# MALT1 paracaspase (PCASP1), Gallus gallus [A0A3Q3AYY3]

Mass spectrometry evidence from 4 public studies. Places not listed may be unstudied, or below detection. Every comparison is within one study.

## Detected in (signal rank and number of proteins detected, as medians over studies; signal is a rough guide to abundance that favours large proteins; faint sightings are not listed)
- DT40 cells; rank 3100 of 6100 (1 study)
- midbrain; rank 3500 of 5800 (1 study)

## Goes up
- chondrogenic micromass cultures from chicken embryonic limb bud chondroprogenitor cells; day 15 vs day 1 of chondrogenic culture: 2.4× (n=3)
- chondrogenic micromass cultures from chicken embryonic limb bud chondroprogenitor cells; day 6 vs day 1 of chondrogenic culture: 1.9× (n=3)

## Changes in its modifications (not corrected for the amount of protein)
- S772 phosphorylation (A0A3Q3AYY3): chicken embryos (blastoderm); cold storage at 16 °C for 1 day vs fresh: 1.4× lower (n=3)
- S772 phosphorylation (A0A3Q3AYY3): chicken embryos (blastoderm); diapause (cold storage at 16 °C for about a week) vs fresh: 1.7× lower (n=3)
- S772 phosphorylation (A0A3Q3AYY3): chicken embryos (blastoderm); 4 h incubation at 37.8 °C vs diapause: 1.5× higher (n=3)